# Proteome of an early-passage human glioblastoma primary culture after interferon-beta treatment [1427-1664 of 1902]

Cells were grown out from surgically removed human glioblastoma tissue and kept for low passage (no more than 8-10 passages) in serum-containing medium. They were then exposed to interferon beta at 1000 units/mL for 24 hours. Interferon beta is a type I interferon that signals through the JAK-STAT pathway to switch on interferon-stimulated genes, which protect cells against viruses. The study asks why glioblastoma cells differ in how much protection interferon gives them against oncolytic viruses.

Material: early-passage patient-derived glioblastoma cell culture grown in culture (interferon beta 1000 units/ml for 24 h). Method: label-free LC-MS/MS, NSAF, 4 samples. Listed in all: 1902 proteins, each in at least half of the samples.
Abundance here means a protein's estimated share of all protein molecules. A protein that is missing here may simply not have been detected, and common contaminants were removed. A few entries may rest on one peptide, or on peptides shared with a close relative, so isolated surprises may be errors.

1427. GGT5 [95 ppm]
1428. SF1 [95 ppm]
1429. NDUFS6 [95 ppm]
1430. FAM162A [95 ppm]
1431. RAB34 [95 ppm]
1432. PPM1G [95 ppm]
1433. NDUFS5 [95 ppm]
1434. SNRPB2 [95 ppm]
1435. ABCC1 [95 ppm]
1436. PSMA5 [95 ppm]
1437. POGLUT3 [95 ppm]
1438. ACAT2 [95 ppm]
1439. HCCS [95 ppm]
1440. TPBG [95 ppm]
1441. EIF2A [95 ppm]
1442. LIMS1 [95 ppm]
1443. NOTCH3 [95 ppm]
1444. RAD50 [94 ppm]
1445. SSR3 [94 ppm]
1446. ARF6 [94 ppm]
1447. CD55 [94 ppm]
1448. TRAM1 [94 ppm]
1449. GOLGA3 [94 ppm]
1450. POFUT2 [94 ppm]
1451. ERH [94 ppm]
1452. ECI1 [94 ppm]
1453. PSMA3 [94 ppm]
1454. PRKACG [94 ppm]
1455. EIF4B [94 ppm]
1456. SCD5 [94 ppm]
1457. FHL3 [94 ppm]
1458. DHCR24 [94 ppm]
1459. PTK2 [94 ppm]
1460. PPIE [94 ppm]
1461. CPSF7 [94 ppm]
1462. LOXL3 [94 ppm]
1463. AFG3L2 [94 ppm]
1464. RTN3 [94 ppm]
1465. MPDU1 [94 ppm]
1466. CYB5A [94 ppm]
1467. EIF3D [94 ppm]
1468. MTHFD1L [94 ppm]
1469. TOMM20 [94 ppm]
1470. NDUFB11 [94 ppm]
1471. DNAJC13 [94 ppm]
1472. FKBP3 [94 ppm]
1473. IGF2BP3 [94 ppm]
1474. SUB1 [94 ppm]
1475. GALNT2 [94 ppm]
1476. IFITM3 [94 ppm]
1477. WASHC2A [94 ppm]
1478. RPL35A [94 ppm]
1479. CTSL [94 ppm]
1480. UBA52 [94 ppm]
1481. MGST3 [94 ppm]
1482. GNAI3 [94 ppm]
1483. FDFT1 [94 ppm]
1484. MIF [94 ppm]
1485. SLFN5 [94 ppm]
1486. POFUT1 [94 ppm]
1487. EDF1 [94 ppm]
1488. NCALD [94 ppm]
1489. BTF3 [94 ppm]
1490. ST13P4 [94 ppm]
1491. TOMM40 [94 ppm]
1492. CUTA [94 ppm]
1493. SLC29A1 [94 ppm]
1494. PKD2 [94 ppm]
1495. UBA2 [94 ppm]
1496. TOMM22 [94 ppm]
1497. SAR1A [94 ppm]
1498. ERC1 [94 ppm]
1499. MAP2K1 [94 ppm]
1500. PPFIA1 [94 ppm]
1501. RAP1B [94 ppm]
1502. ATP5MF [94 ppm]
1503. ATP6V1H [94 ppm]
1504. GOLT1B [94 ppm]
1505. SKP1 [94 ppm]
1506. RMDN3 [94 ppm]
1507. RANBP6 [94 ppm]
1508. FKBP4 [94 ppm]
1509. ANO10 [94 ppm]
1510. SYPL1 [94 ppm]
1511. DDX46 [94 ppm]
1512. STK24 [94 ppm]
1513. DAZAP1 [94 ppm]
1514. NOP2 [94 ppm]
1515. FAP [94 ppm]
1516. H2BC11 [94 ppm]
1517. ITSN1 [94 ppm]
1518. ABLIM3 [94 ppm]
1519. CDIPT [94 ppm]
1520. NENF [94 ppm]
1521. FAT1 [94 ppm]
1522. EFR3A [94 ppm]
1523. TGFB1 [94 ppm]
1524. TARS1 [76 ppm]
1525. PAK1 [76 ppm]
1526. COPZ1 [76 ppm]
1527. HINT1 [76 ppm]
1528. ATP5PF [76 ppm]
1529. BTF3L4 [76 ppm]
1530. EIF3J [76 ppm]
1531. GAR1 [76 ppm]
1532. SNX9 [76 ppm]
1533. CASK [76 ppm]
1534. TMEM33 [76 ppm]
1535. PTGES3 [76 ppm]
1536. SNRPGP15 [76 ppm]
1537. MGARP [76 ppm]
1538. S100A6 [76 ppm]
1539. SAE1 [76 ppm]
1540. CDH6 [76 ppm]
1541. HDGFL2 [76 ppm]
1542. CMAS [76 ppm]
1543. OCC1 [76 ppm]
1544. ROCK2 [76 ppm]
1545. ERLIN2 [76 ppm]
1546. SRP14 [76 ppm]
1547. HMOX2 [76 ppm]
1548. ME2 [76 ppm]
1549. SEC13 [76 ppm]
1550. RAB35 [76 ppm]
1551. PHLDA2 [76 ppm]
1552. DIABLO [76 ppm]
1553. RBM8A [76 ppm]
1554. CDS2 [76 ppm]
1555. JPH2 [76 ppm]
1556. TRA2B [76 ppm]
1557. MBOAT7 [76 ppm]
1558. YTHDF3 [76 ppm]
1559. STBD1 [76 ppm]
1560. AP1M1 [76 ppm]
1561. NIPSNAP1 [76 ppm]
1562. ELOC [76 ppm]
1563. MFSD10 [76 ppm]
1564. CD9 [76 ppm]
1565. PRKAR1A [76 ppm]
1566. TSPO [76 ppm]
1567. ATP5ME [76 ppm]
1568. CUL4B [76 ppm]
1569. H3C1 [76 ppm]
1570. EIF3H [76 ppm]
1571. CD2AP [76 ppm]
1572. CNPY3 [76 ppm]
1573. ATL1 [76 ppm]
1574. DHRS7B [76 ppm]
1575. ATAD3A [76 ppm]
1576. MICAL1 [76 ppm]
1577. SRP54 [76 ppm]
1578. TUBB3 [76 ppm]
1579. TIMM13 [76 ppm]
1580. PSMA8 [76 ppm]
1581. PES1 [76 ppm]
1582. PRAF2 [76 ppm]
1583. EIF4E [76 ppm]
1584. TYMP [76 ppm]
1585. VASN [76 ppm]
1586. SDCBP [76 ppm]
1587. EXOC2 [76 ppm]
1588. SEC23B [76 ppm]
1589. RPL29 [76 ppm]
1590. ESD [76 ppm]
1591. ALG1 [76 ppm]
1592. CYP20A1 [76 ppm]
1593. COPS4 [76 ppm]
1594. DDX23 [76 ppm]
1595. GRPEL1 [76 ppm]
1596. FRMD8 [76 ppm]
1597. PCNA [76 ppm]
1598. SARS1 [76 ppm]
1599. SF3B4 [76 ppm]
1600. ATP6V1F [76 ppm]
1601. DHRS1 [75 ppm]
1602. DCN [75 ppm]
1603. MAP1LC3B2 [75 ppm]
1604. SLC35B2 [75 ppm]
1605. MT-ATP8 [75 ppm]
1606. FAU [75 ppm]
1607. SUCLG2 [75 ppm]
1608. BAX [75 ppm]
1609. BCAT2 [75 ppm]
1610. ATP12A [75 ppm]
1611. VKORC1L1 [75 ppm]
1612. NDUFC2 [75 ppm]
1613. GOLM2 [75 ppm]
1614. IK [75 ppm]
1615. SHFL [75 ppm]
1616. RPL30 [75 ppm]
1617. SRSF4 [75 ppm]
1618. TOLLIP [75 ppm]
1619. CD151 [75 ppm]
1620. OTUB1 [75 ppm]
1621. NME1 [75 ppm]
1622. VMP1 [75 ppm]
1623. COX20 [75 ppm]
1624. PFN2 [75 ppm]
1625. AP3M1 [75 ppm]
1626. HPCAL1 [75 ppm]
1627. TRIM21 [75 ppm]
1628. TRIM22 [75 ppm]
1629. NAGA [75 ppm]
1630. DYNLRB1 [75 ppm]
1631. SNRPE [75 ppm]
1632. NDUFA13 [75 ppm]
1633. CSTB [75 ppm]
1634. TMEM214 [75 ppm]
1635. PI4KA [75 ppm]
1636. DOCK5 [75 ppm]
1637. ANP32E [75 ppm]
1638. PDCD5 [75 ppm]
1639. SCAMP2 [75 ppm]
1640. SCAMP3 [75 ppm]
1641. F13A1 [75 ppm]
1642. SEC62 [75 ppm]
1643. TMX2 [75 ppm]
1644. PDLIM3 [75 ppm]
1645. TEX2 [75 ppm]
1646. NECTIN2 [75 ppm]
1647. PTPRJ [75 ppm]
1648. MAGED2 [75 ppm]
1649. SUMO2 [75 ppm]
1650. OSTC [75 ppm]
1651. CDC42BPA [75 ppm]
1652. TMCO1 [75 ppm]
1653. PPP2CA [75 ppm]
1654. DYNC2H1 [75 ppm]
1655. MSRB3 [75 ppm]
1656. ATP5IF1 [75 ppm]
1657. STAM [75 ppm]
1658. SUMO4 [75 ppm]
1659. SRSF3 [75 ppm]
1660. RPL26 [75 ppm]
1661. NEU1 [75 ppm]
1662. THOC2 [75 ppm]
1663. PLCB4 [75 ppm]
1664. RPS27L [75 ppm]